Rattus norvegicus Krt18, Keratin, type I cytoskeletal 18

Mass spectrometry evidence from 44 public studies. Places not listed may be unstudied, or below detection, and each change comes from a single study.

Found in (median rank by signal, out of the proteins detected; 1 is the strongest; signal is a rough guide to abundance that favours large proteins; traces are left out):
* liver microtissues  #3 of 880 (1 study)
* submandibular gland  #11 of 4700 (1 study)
* thymus  #15 of 3800 (1 study)
* prostate  #29 of 3900 (1 study)
* cultured neuronal cells  #43 of 6300 (1 study)
* PC12 cells  #62 of 3600 (3 studies, 41 to 2000)
* INS-1 832/13 cells  #77 of 3200 (1 study)
* liver  #78 of 3000 (14 studies, middle half 48 to 120)
* heart primordium  #140 of 7200 (1 study)
* INS-1 cells  #180 of 5000 (1 study)
* neurointermediate lobe of pituitary  #250 of 7400 (2 studies, 220 to 280)
* lung  #250 of 5100 (3 studies, 160 to 630)
* muscle  #160 of 1400 (1 study)
* bronchoalveolar lavage fluid  #100 of 470 (1 study)
* atrial cardiomyocytes  #440 of 4400 (1 study)
* skeletal muscle  #380 of 1700 (1 study)
* primitive heart tube  #840 of 7100 (1 study)
* cardiomyocytes  #940 of 5500 (1 study)
* kidney tubules  #1200 of 5900 (1 study)
* kidney  #1000 of 4000 (6 studies, 370 to 2200)
* INS-1E cells  #1600 of 10000 (1 study)
* spleen  #1100 of 2600 (1 study)
* bone marrow mesenchymal stromal cells  #2300 of 7300 (1 study)
* glomerulus  #2100 of 6200 (1 study)
* hippocampus  #2800 of 8000 (3 studies, 1400 to 3000)
* Sertoli cells  #2600 of 4400 (1 study)

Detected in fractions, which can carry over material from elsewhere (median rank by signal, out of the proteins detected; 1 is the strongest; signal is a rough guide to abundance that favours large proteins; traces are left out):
* cultured neuronal cells, culture medium  #130 of 2900 (1 study)
* PC12 cells, culture medium  #140 of 1600 (2 studies, 43 to 240)
* INS-1E cells, nucleus  #580 of 9300 (1 study)
* liver, microsomes  #880 of 5400 (1 study)
* INS-1E cells, cytoplasm  #1200 of 6800 (1 study)

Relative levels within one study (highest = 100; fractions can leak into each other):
* liver 100, lung 20, skeletal muscle 9, kidney 7, down to brain 1
* lung 100, kidney 20
* fractions of INS-1E cells: nucleus 100, cytoplasm 28, whole 17, membranes 3

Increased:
* Tbx18 transduction vs GFP transduction, in neonatal rat ventricular myocytes in culture: 3.5× (n=5)

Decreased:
* thapsigargin 200 nM (24 h) vs untreated, in rat INS-1E insulinoma cells: 1.4× (n=2)

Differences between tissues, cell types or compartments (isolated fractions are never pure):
* brain vs liver, in Rattus norvegicus: 21× lower (n=3)
* membrane fraction vs total lysate, in Rattus norvegicus INS-1E cells: 6.4× lower (n=3)
* nucleus vs total lysate, in Rattus norvegicus INS-1E cells: 5.2× higher (n=3)
* kidney vs lung, in Rattus norvegicus: 2.6× lower (n=8, technical repeats)
* kidney vs liver, in Rattus norvegicus: 13× lower (n=3)
* tubules vs glomeruli, after ex vivo perifusion, in Rattus norvegicus: 3.2× higher (n=3)
* liver vs brain, in Rattus norvegicus: 70× higher (n=8, technical repeats)
* lung vs kidney, in Rattus norvegicus: 4.6× higher (n=4)
* testis vs liver, both fresh frozen, in Rattus norvegicus: quantified only in liver frozen (n=4)
* testis vs kidney, in Rattus norvegicus: quantified only in kidney (n=4)
* testis vs liver, in Rattus norvegicus: quantified only in liver (n=3)